== Neurospora crassa Lysophospholipase (lpl) ==

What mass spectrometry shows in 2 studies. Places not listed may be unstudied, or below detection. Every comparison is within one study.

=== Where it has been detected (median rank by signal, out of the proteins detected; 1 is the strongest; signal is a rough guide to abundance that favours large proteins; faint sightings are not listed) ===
  cultured cells | rank 850 of 3600 (1 study)
  conidia | rank 2000 of 3600 (1 study)
  mycelium | rank 2300 of 3600 (1 study)